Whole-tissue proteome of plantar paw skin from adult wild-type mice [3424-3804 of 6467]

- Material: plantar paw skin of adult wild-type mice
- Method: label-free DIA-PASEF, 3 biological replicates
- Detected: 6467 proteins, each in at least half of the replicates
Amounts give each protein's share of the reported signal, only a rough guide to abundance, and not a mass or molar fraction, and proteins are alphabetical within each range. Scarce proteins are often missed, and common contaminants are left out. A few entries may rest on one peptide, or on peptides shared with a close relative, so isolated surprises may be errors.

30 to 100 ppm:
gene name	accession	description
Aatf	Q9JKX4	Protein AATF
Acacb	E9Q4Z2	Acetyl-CoA carboxylase 2
Acsf2	Q8VCW8	Medium-chain acyl-CoA ligase ACSF2, mitochondrial
Adamtsl4	Q80T21	ADAMTS-like protein 4
Adnp	Q9Z103	Activity-dependent neuroprotector homeobox protein
Afg3l2	Q8JZQ2	Mitochondrial inner membrane m-AAA protease component AFG3L2
Agt	P11859	Angiotensinogen
Akr1e2	Q9DCT1	1,5-anhydro-D-fructose reductase
Alad	P10518	Delta-aminolevulinic acid dehydratase
Amacr	O09174	Alpha-methylacyl-CoA racemase
Ambp	Q07456	Protein AMBP
Ampd2	Q9DBT5	AMP deaminase 2
Ano10	Q8BH79	Anoctamin-10
Araf	P04627	Serine/threonine-protein kinase A-Raf
Arhgap27	A2AB59	Rho GTPase-activating protein 27
Arhgef12	Q8R4H2	Rho guanine nucleotide exchange factor 12
Arhgef37	A1IGU4	Rho guanine nucleotide exchange factor 37
Arl3	Q9WUL7	ADP-ribosylation factor-like protein 3
Armc8	Q9DBR3	Armadillo repeat-containing protein 8
Asf1a	Q9CQE6	Histone chaperone ASF1A
Aspscr1	Q8VBT9	Tether containing UBX domain for GLUT4
Atp2b2	Q9R0K7	Plasma membrane calcium-transporting ATPase 2
Atxn2	O70305	Ataxin-2
Awat1	A2ADU9	Acyl-CoA wax alcohol acyltransferase 1
Bag2	Q91YN9	BAG family molecular chaperone regulator 2
Baiap2l1	Q9DBJ3	BAR/IMD domain-containing adapter protein 2-like 1
Bpifb9a	Q80XI7	Vomeromodulin
Bri3bp	Q8BXV2	BRI3-binding protein
Casz1	Q9CWL2	Zinc finger protein castor homolog 1
Cbr4	Q91VT4	3-oxoacyl-[acyl-carrier-protein] reductase
Cc2d1a	Q8K1A6	Coiled-coil and C2 domain-containing protein 1A
Ccdc90b	Q8C3X2	Coiled-coil domain-containing protein 90B, mitochondrial
Ccnt1	Q9QWV9	Cyclin-T1
Ccny	Q8BGU5	Cyclin-Y
Cd151	O35566	CD151 antigen
Cd55	Q61475	Complement decay-accelerating factor, GPI-anchored
Cd81	P35762	CD81 antigen
Cd93	O89103	Complement component C1q receptor
Cdc42bpb	Q7TT50	Serine/threonine-protein kinase MRCK beta
Cdc42bpg	Q80UW5	Serine/threonine-protein kinase MRCK gamma
Cdcp1	Q5U462	CUB domain-containing protein 1
Cdk1	P11440	Cyclin-dependent kinase 1
Cdk13	Q69ZA1	Cyclin-dependent kinase 13
Cdk2	P97377	Cyclin-dependent kinase 2
Celf2	Q9Z0H4	CUGBP Elav-like family member 2
Cert1	Q9EQG9	Ceramide transfer protein
Cmpk2	Q3U5Q7	UMP-CMP kinase 2, mitochondrial
Cnot9	Q9JKY0	CCR4-NOT transcription complex subunit 9
Cnrip1	Q5M8N0	CB1 cannabinoid receptor-interacting protein 1
Commd3	Q63829	COMM domain-containing protein 3
Commd4	Q9CQ02	COMM domain-containing protein 4
Ctdp1	Q7TSG2	RNA polymerase II subunit A C-terminal domain phosphatase
Cwc22	Q8C5N3	Pre-mRNA-splicing factor CWC22 homolog
Dapl1	Q9D757	Death-associated protein-like 1
Dclk1	Q9JLM8	Serine/threonine-protein kinase DCLK1
Ddrgk1	Q80WW9	DDRGK domain-containing protein 1
Dhx29	Q6PGC1	ATP-dependent RNA helicase DHX29
Dnajc1	Q61712	DnaJ homolog subfamily C member 1
Dnttip2	Q8R2M2	Deoxynucleotidyltransferase terminal-interacting protein 2
Dock7	Q8R1A4	Dedicator of cytokinesis protein 7
Dop1b	Q3UHQ6	Protein DOP1B
Dpysl5	Q9EQF6	Dihydropyrimidinase-related protein 5
Dtx3l	Q3UIR3	E3 ubiquitin-protein ligase DTX3L
Dus3l	Q91XI1	tRNA-dihydrouridine(47) synthase [NAD(P)(+)]-like
EEF1AKNMT	EEF1AKNMT	
Eif2b1	Q99LC8	Translation initiation factor eIF2B subunit alpha
Eif2d	Q61211	Eukaryotic translation initiation factor 2D
Elmo1	Q8BPU7	Engulfment and cell motility protein 1
Erbin	Q80TH2	Erbin
Ero1a	Q8R180	ERO1-like protein alpha
Exoc6b	A6H5Z3	Exocyst complex component 6B
Exosc1	Q9DAA6	Exosome complex component CSL4
Exosc7	Q9D0M0	Exosome complex exonuclease RRP42
Faah	O08914	Fatty-acid amide hydrolase 1
Fahd1	Q8R0F8	Oxaloacetate tautomerase FAHD1, mitochondrial
Fam162a	Q9D6U8	Protein FAM162A
Fam83f	Q3UKU4	Protein FAM83F
Fbln1	Q08879	Fibulin-1
Fbxo22	Q78JE5	F-box only protein 22
Fmnl2	A2APV2	Formin-like protein 2
Fmo5	P97872	Flavin-containing monooxygenase 5
Foxk1	P42128	Forkhead box protein K1
Galnt1	O08912	Polypeptide N-acetylgalactosaminyltransferase 1
Gbp2	Q9Z0E6	Guanylate-binding protein 2
Gclc	P97494	Glutamate--cysteine ligase catalytic subunit
Gigyf2	Q6Y7W8	GRB10-interacting GYF protein 2
Golim4	Q8BXA1	Golgi integral membrane protein 4
Gosr1	O88630	Golgi SNAP receptor complex member 1
Grk2	Q99MK8	Beta-adrenergic receptor kinase 1
Gstz1	Q9WVL0	Maleylacetoacetate isomerase
Gtf2b	P62915	Transcription initiation factor IIB
H2-Aa	H2-Aa	
H2-Q10	P01898	H-2 class I histocompatibility antigen, Q10 alpha chain
Hdhd2	Q3UGR5	Haloacid dehalogenase-like hydrolase domain-containing protein 2
Heatr3	Q8BQM4	HEAT repeat-containing protein 3
Hspbp1	Q99P31	Hsp70-binding protein 1
Htra2	Q9JIY5	Serine protease HTRA2, mitochondrial
Iffo2	Q8R2V2	Intermediate filament family orphan 2
Inpp1	P49442	Inositol polyphosphate 1-phosphatase
Ipo8	Q7TMY7	Importin-8
Ipo9	Q91YE6	Importin-9
Itgam	P05555	Integrin alpha-M
Jak1	P52332	Tyrosine-protein kinase JAK1
Kctd15	Q8K0E1	BTB/POZ domain-containing protein KCTD15
Krr1	Q8BGA5	KRR1 small subunit processome component homolog
L1cam	P11627	Neural cell adhesion molecule L1
Lancl2	Q9JJK2	LanC-like protein 2
Lars2	Q8VDC0	Probable leucine--tRNA ligase, mitochondrial
Ldlr	P35951	Low-density lipoprotein receptor
Lgals9	O08573	Galectin-9
Lig1	P37913	DNA ligase 1
Mafg	O54790	Transcription factor MafG
Man2b1	O09159	Lysosomal alpha-mannosidase
Med1	Q925J9	Mediator of RNA polymerase II transcription subunit 1
Mfsd5	Q921Y4	Molybdate-anion transporter
Mia2	Q91ZV0	Melanoma inhibitory activity protein 2
Mki67	E9PVX6	Proliferation marker protein Ki-67
Mmtag2	Q99LX5	Multiple myeloma tumor-associated protein 2 homolog
Mpc2	Q9D023	Mitochondrial pyruvate carrier 2
Mpzl3	Q3V3F6	Myelin protein zero-like protein 3
Mrpl16	Q99N93	Large ribosomal subunit protein uL16m
Mrps22	Q9CXW2	Small ribosomal subunit protein mS22
Mrps31	Q61733	Small ribosomal subunit protein mS31
Mtmr1	Q9Z2C4	Phosphatidylinositol-3-phosphate phosphatase MTMR1
Mtnd5	P03921	NADH-ubiquinone oxidoreductase chain 5
Naa30	Q8CES0	N-alpha-acetyltransferase 30
Naa35	Q6PHQ8	N-alpha-acetyltransferase 35, NatC auxiliary subunit
Nat2	P50295	Arylamine N-acetyltransferase 2
Ncbp2	Q9CQ49	Nuclear cap-binding protein subunit 2
Ndufb4	Q9CQC7	NADH dehydrogenase [ubiquinone] 1 beta subcomplex subunit 4
Ndufb7	Q9CR61	NADH dehydrogenase [ubiquinone] 1 beta subcomplex subunit 7
Nelfe	P19426	Negative elongation factor E
Nfic	P70255	Nuclear factor 1 C-type
Nmnat3	Q99JR6	Nicotinamide/nicotinic acid mononucleotide adenylyltransferase 3
Nmt2	O70311	Glycylpeptide N-tetradecanoyltransferase 2
Nop16	Q9CPT5	Nucleolar protein 16
Npc1l1	Q6T3U4	NPC1-like intracellular cholesterol transporter 1
Nras	P08556	GTPase NRas
Ntmt1	Q8R2U4	N-terminal Xaa-Pro-Lys N-methyltransferase 1
Nup43	P59235	Nucleoporin Nup43
Nup88	Q8CEC0	Nuclear pore complex protein Nup88
Otud4	B2RRE7	OTU domain-containing protein 4
Oxa1l	Q8BGA9	Mitochondrial inner membrane protein OXA1L
Pi4k2a	Q2TBE6	Phosphatidylinositol 4-kinase type 2-alpha
Pithd1	Q8BWR2	PITH domain-containing protein 1
Pla2g4f	Q50L41	Cytosolic phospholipase A2 zeta
Plod1	Q9R0E2	Procollagen-lysine,2-oxoglutarate 5-dioxygenase 1
Plscr3	Q9JIZ9	Phospholipid scramblase 3
Plvap	Q91VC4	Plasmalemma vesicle-associated protein
Ppfia2	Q8BSS9	Liprin-alpha-2
Ppp2r5b	Q6PD28	Serine/threonine-protein phosphatase 2A 56 kDa regulatory subunit beta isoform
Ppp4r2	Q0VGB7	Serine/threonine-protein phosphatase 4 regulatory subunit 2
Ppp4r3a	Q6P2K6	Serine/threonine-protein phosphatase 4 regulatory subunit 3A
Praf2	Q9JIG8	PRA1 family protein 2
Prkar2b	P31324	cAMP-dependent protein kinase type II-beta regulatory subunit
Prpf38b	Q80SY5	Pre-mRNA-splicing factor 38B
Prune1	Q8BIW1	Exopolyphosphatase PRUNE1
Ptpn12	P35831	Tyrosine-protein phosphatase non-receptor type 12
Ranbp9	P69566	Ran-binding protein 9
Rap2b	P61226	Ras-related protein Rap-2b
Rbm27	Q5SFM8	RNA-binding protein 27
Rcor1	Q8CFE3	REST corepressor 1
Reep4	Q8K072	Receptor expression-enhancing protein 4
Retreg3	Q9CQV4	Reticulophagy regulator 3
Rhot1	Q8BG51	Mitochondrial Rho GTPase 1
Rnf40	Q3U319	E3 ubiquitin-protein ligase BRE1B
Rock2	P70336	Rho-associated protein kinase 2
Rpf2	Q9JJ80	Ribosome production factor 2 homolog
Rpl39	P62892	Large ribosomal subunit protein eL39
Rrp12	Q6P5B0	RRP12-like protein
Rtf1	A2AQ19	RNA polymerase-associated protein RTF1 homolog
Rxra	P28700	Retinoic acid receptor RXR-alpha
Scgb2b20	Q9JI02	Secretoglobin family 2B member 20
Sdf4	Q61112	45 kDa calcium-binding protein
Setd3	Q91WC0	Actin-histidine N-methyltransferase
Setd7	Q8VHL1	Histone-lysine N-methyltransferase SETD7
Sh3pxd2b	A2AAY5	SH3 and PX domain-containing protein 2B
Sirpa	P97797	Tyrosine-protein phosphatase non-receptor type substrate 1
Slc5a1	Q8C3K6	Sodium/glucose cotransporter 1
Smad2	Q62432	Mothers against decapentaplegic homolog 2
Smpdl3b	P58242	Acid sphingomyelinase-like phosphodiesterase 3b
Snx17	Q8BVL3	Sorting nexin-17
Snx7	Q9CY18	Sorting nexin-7
Soat1	Q61263	Sterol O-acyltransferase 1
Sort1	Q6PHU5	Sortilin
Spag7	Q7TNE3	Sperm-associated antigen 7
Sqle	P52019	Squalene monooxygenase
Src	P05480	Proto-oncogene tyrosine-protein kinase Src
Srsf10	Q9R0U0	Serine/arginine-rich splicing factor 10
Srsf9	Q9D0B0	Serine/arginine-rich splicing factor 9
Stab1	Q8R4Y4	Stabilin-1
Stambp	Q9CQ26	STAM-binding protein
Stx1b	P61264	Syntaxin-1B
Stxbp5	Q8K400	Syntaxin-binding protein 5
Sumf2	Q8BPG6	Inactive C-alpha-formylglycine-generating enzyme 2
Surf6	P70279	Surfeit locus protein 6
Syk	P48025	Tyrosine-protein kinase SYK
Tbc1d2	B1AVH7	TBC1 domain family member 2A
Tbc1d23	Q8K0F1	TBC1 domain family member 23
Tmem40	Q4FJU9	Transmembrane protein 40
Tom1l1	Q923U0	TOM1-like protein 1
Trabd	Q99JY4	TraB domain-containing protein
Trpm4	Q7TN37	Transient receptor potential cation channel subfamily M member 4
Ttc1	Q91Z38	Tetratricopeptide repeat protein 1
Tubal3	Q3UX10	Tubulin alpha chain-like 3
Ufsp2	Q99K23	Ufm1-specific protease 2
Utp15	Q8C7V3	U3 small nucleolar RNA-associated protein 15 homolog
Vac14	Q80WQ2	Protein VAC14 homolog
Vps13c	Q8BX70	Intermembrane lipid transfer protein VPS13C
Vwf	Q8CIZ8	von Willebrand factor
Wdr26	Q8C6G8	WD repeat-containing protein 26
Wipi2	Q80W47	WD repeat domain phosphoinositide-interacting protein 2
Xrcc1	Q60596	DNA repair protein XRCC1
Zfpl1	Q9DB43	Zinc finger protein-like 1
Znf326	O88291	DBIRD complex subunit ZNF326
Znf512	Q69Z99	Zinc finger protein 512

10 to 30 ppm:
gene name	protein id	protein name
Acot8	P58137	Acyl-coenzyme A thioesterase 8
Akt1	P31750	RAC-alpha serine/threonine-protein kinase
Anks1a	P59672	Ankyrin repeat and SAM domain-containing protein 1A
Arap2	Q8BZ05	Arf-GAP with Rho-GAP domain, ANK repeat and PH domain-containing protein 2
Arfip2	Q8K221	Arfaptin-2
Arhgef7	Q9ES28	Rho guanine nucleotide exchange factor 7
Armc6	Q8BNU0	Armadillo repeat-containing protein 6
Ash2l	Q91X20	Set1/Ash2 histone methyltransferase complex subunit ASH2
Atp6v0a2	P15920	V-type proton ATPase 116 kDa subunit a 2
Bccip	Q9CWI3	BRCA2 and CDKN1A-interacting protein
Bpgm	P15327	Bisphosphoglycerate mutase
C8a	Q8K182	Complement component C8 alpha chain
Cacna1s	Q02789	Voltage-dependent L-type calcium channel subunit alpha-1S
Camk2b/Camk2g	P28652	Calcium/calmodulin-dependent protein kinase type II subunit beta
Camkk1	Q8VBY2	Calcium/calmodulin-dependent protein kinase kinase 1
Ccdc124	Q9D8X2	Coiled-coil domain-containing protein 124
Ccdc93	Q7TQK5	Coiled-coil domain-containing protein 93
Cd207	Q8VBX4	C-type lectin domain family 4 member K
Cebpz	P53569	CCAAT/enhancer-binding protein zeta
Chad	O55226	Chondroadherin
Cnot2	Q8C5L3	CCR4-NOT transcription complex subunit 2
Commd10	Q8JZY2	COMM domain-containing protein 10
Commd5	Q8R395	COMM domain-containing protein 5
Cpsf2	O35218	Cleavage and polyadenylation specificity factor subunit 2
Crnkl1	P63154	Crooked neck-like protein 1
Cyfip2	Q5SQX6	Cytoplasmic FMR1-interacting protein 2
Daam1/Daam2	Q8BPM0	Disheveled-associated activator of morphogenesis 1
Def6	Q8C2K1	Differentially expressed in FDCP 6
Dido1	Q8C9B9	Death-inducer obliterator 1
Dlgap4	B1AZP2	Disks large-associated protein 4
Dpm3	Q9D1Q4	Dolichol-phosphate mannosyltransferase subunit 3
Dtna	Q9D2N4	Dystrobrevin alpha
Dysf	Q9ESD7	Dysferlin
Edf1	Q9JMG1	Endothelial differentiation-related factor 1
Eef1akmt2	Q9D853	EEF1A lysine methyltransferase 2
Eif4g3	Q80XI3	Eukaryotic translation initiation factor 4 gamma 3
Enpp3	Q6DYE8	Ectonucleotide pyrophosphatase/phosphodiesterase family member 3
Epb41l1	Q9Z2H5	Band 4.1-like protein 1
Ergic3	Q9CQE7	Endoplasmic reticulum-Golgi intermediate compartment protein 3
Etv6	P97360	Transcription factor ETV6
Exosc6	Q8BTW3	Exosome complex component MTR3
Fbxo3	Q9DC63	F-box only protein 3
Fbxo6	Q9QZN4	F-box only protein 6
Fcsk	Q7TMC8	L-fucose kinase
Fdxr	Q61578	NADPH:adrenodoxin oxidoreductase, mitochondrial
Fhit	O89106	Bis(5'-adenosyl)-triphosphatase
Fndc3a	Q8BX90	Fibronectin type-III domain-containing protein 3A
Fntb	Q8K2I1	Protein farnesyltransferase subunit beta
FRRS1	Q8K385	Ferric-chelate reductase 1
Fyco1	Q8VDC1	FYVE and coiled-coil domain-containing protein 1
Fyttd1	Q91Z49	UAP56-interacting factor
Gfpt2	Q9Z2Z9	Glutamine--fructose-6-phosphate aminotransferase [isomerizing] 2
Gmfg	Q9ERL7	Glia maturation factor gamma
Gnl1	P36916	Guanine nucleotide-binding protein-like 1
Golga4	Q91VW5	Golgin subfamily A member 4
Grwd1	Q810D6	Glutamate-rich WD repeat-containing protein 1
Gsdmd	Q9D8T2	Gasdermin-D
Gstt1	Q64471	Glutathione S-transferase theta-1
Gtf2h4	O70422	General transcription factor IIH subunit 4
Gtf3c1	Q8K284	General transcription factor 3C polypeptide 1
Hddc2	Q3SXD3	5'-deoxynucleotidase HDDC2
Hexa	P29416	Beta-hexosaminidase subunit alpha
Icam1	P13597	Intercellular adhesion molecule 1
Inpp5b	Q8K337	Type II inositol 1,4,5-trisphosphate 5-phosphatase
Ints9	Q8K114	Integrator complex subunit 9
Itgb5	O70309	Integrin beta-5
Ivns1abp	Q920Q8	Influenza virus NS1A-binding protein homolog
Klk11	Q9QYN3	Kallikrein-11
L3hypdh	Q9CXA2	Trans-L-3-hydroxyproline dehydratase
Lactb2	Q99KR3	Endoribonuclease LACTB2
Las1l	A2BE28	Ribosomal biogenesis protein LAS1L
Lsm6	P62313	U6 snRNA-associated Sm-like protein LSm6
Macroh2a2	Q8CCK0	Core histone macro-H2A.2
Maip1	Q8BHE8	m-AAA protease-interacting protein 1, mitochondrial
Map1a	Q9QYR6	Microtubule-associated protein 1A
Map6	Q7TSJ2	Microtubule-associated protein 6
Mark3	Q03141	MAP/microtubule affinity-regulating kinase 3
Mast4	Q811L6	Microtubule-associated serine/threonine-protein kinase 4
Mfap1a/Mfap1b	C0HKD8	Microfibrillar-associated protein 1A
Micu1	Q8VCX5	Calcium uptake protein 1, mitochondrial
Mien1	Q9CQ86	Migration and invasion enhancer 1
Mrpl19	Q9D338	Large ribosomal subunit protein bL19m
Mrpl41	Q9CQN7	Large ribosomal subunit protein mL41
Mrpl47	Q8K2Y7	Large ribosomal subunit protein uL29m
Mrtfb	P59759	Myocardin-related transcription factor B
Mtmr6	Q8VE11	Phosphatidylinositol-3,5-bisphosphate 3-phosphatase MTMR6
Napb	P28663	Beta-soluble NSF attachment protein
Nceh1	Q8BLF1	Neutral cholesterol ester hydrolase 1
Ndufa2	Q9CQ75	NADH dehydrogenase [ubiquinone] 1 alpha subcomplex subunit 2
Nfkb1	P25799	Nuclear factor NF-kappa-B p105 subunit
Nfkbia	Q9Z1E3	NF-kappa-B inhibitor alpha
Nipbl	Q6KCD5	Nipped-B-like protein
Nob1	Q8BW10	RNA-binding protein NOB1
Nrbp1	Q99J45	Nuclear receptor-binding protein
Ntf3	P20181	Neurotrophin-3
Ocrl	Q6NVF0	Inositol polyphosphate 5-phosphatase OCRL
Osbpl11	Q8CI95	Oxysterol-binding protein-related protein 11
Pafah1b2	Q61206	Platelet-activating factor acetylhydrolase IB subunit alpha2
Pals2	Q9JLB0	Protein PALS2
Pbrm1	Q8BSQ9	Protein polybromo-1
Pdcl	Q9DBX2	Phosducin-like protein
Pecr	Q99MZ7	Peroxisomal trans-2-enoyl-CoA reductase
Pef1	Q8BFY6	Peflin
Pip4k2a	O70172	Phosphatidylinositol 5-phosphate 4-kinase type-2 alpha
Plch2	A2AP18	1-phosphatidylinositol 4,5-bisphosphate phosphodiesterase eta-2
Ppfibp2	O35711	Liprin-beta-2
Ppif	Q99KR7	Peptidyl-prolyl cis-trans isomerase F, mitochondrial
Ppil2	Q9D787	RING-type E3 ubiquitin-protein ligase PPIL2
Ppp1r1b	Q60829	Protein phosphatase 1 regulatory subunit 1B
Pqbp1	Q91VJ5	Polyglutamine-binding protein 1
Prss8	Q9ESD1	Prostasin
Psmb9	Psmb9	
Psmg2	Q9EST4	Proteasome assembly chaperone 2
Pter	Q60866	N-acetyltaurine hydrolase
Ptges	Q9JM51	Prostaglandin E synthase
Ptk2	P34152	Focal adhesion kinase 1
Ptpra	P18052	Receptor-type tyrosine-protein phosphatase alpha
Pum3	Q8BKS9	Pumilio homolog 3
Rab3c	P62823	Ras-related protein Rab-3C
Rapgefl1	Q68EF8	Rap guanine nucleotide exchange factor-like 1
Rbm15	Q0VBL3	RNA-binding protein 15
Rbm42	Q91V81	RNA-binding protein 42
Rcl1	Q9JJT0	RNA 3'-terminal phosphate cyclase-like protein
Rfc4	Q99J62	Replication factor C subunit 4
Rnf213	E9Q555	E3 ubiquitin-protein ligase RNF213
Rrp8	Q9DB85	Ribosomal RNA-processing protein 8
Sbk2	P0C5K1	Serine/threonine-protein kinase SBK2
Sema4b	Q62179	Semaphorin-4B
Sf3b6	P59708	Splicing factor 3B subunit 6
Sidt2	Q8CIF6	SID1 transmembrane family member 2
Sirt5	Q8K2C6	NAD-dependent protein deacylase sirtuin-5, mitochondrial
Smpd4	Q6ZPR5	Sphingomyelin phosphodiesterase 4
Sphk2	Q9JIA7	Sphingosine kinase 2
Stk38l	Q7TSE6	Serine/threonine-protein kinase 38-like
Stk39	Q9Z1W9	STE20/SPS1-related proline-alanine-rich protein kinase
Supt6h	Q62383	Transcription elongation factor SPT6
Syp	Q62277	Synaptophysin
Tamm41	Q3TUH1	Phosphatidate cytidylyltransferase, mitochondrial
Tax1bp1	Q3UKC1	Tax1-binding protein 1 homolog
Tbl3	Q8C4J7	Transducin beta-like protein 3
Tbrg4	Q91YM4	FAST kinase domain-containing protein 4
Tfap2c	Q61312	Transcription factor AP-2 gamma
Thbd	P15306	Thrombomodulin
Thbs1	P35441	Thrombospondin-1
Thoc5	Q8BKT7	THO complex subunit 5 homolog
Timm13	P62075	Mitochondrial import inner membrane translocase subunit Tim13
Timp2	P25785	Metalloproteinase inhibitor 2
Tma16	Q9CR02	Translation machinery-associated protein 16
Trappc13	Q3TIR1	Trafficking protein particle complex subunit 13
Trappc2l	Q9JME7	Trafficking protein particle complex subunit 2-like protein
Trim56	Q80VI1	E3 ubiquitin-protein ligase TRIM56
Tsen15	Q8R3W5	tRNA-splicing endonuclease subunit Sen15
Tspan9	Q8BJU2	Tetraspanin-9
Ttc27	Q8CD92	Tetratricopeptide repeat protein 27
Unc119b	Q8C4B4	Protein unc-119 homolog B
Vcpip1	Q8CDG3	Deubiquitinating protein VCPIP1
Vps45	P97390	Vacuolar protein sorting-associated protein 45
Vps50	Q8CI71	Syndetin
Wapl	Q65Z40	Wings apart-like protein homolog
Wdr44	Q6NVE8	WD repeat-containing protein 44
Xab2	Q9DCD2	Pre-mRNA-splicing factor SYF1
Ythdc1	E9Q5K9	YTH domain-containing protein 1
Ythdf3	Q8BYK6	YTH domain-containing family protein 3
Zfr	O88532	Zinc finger RNA-binding protein
Zpr1	Q62384	Zinc finger protein ZPR1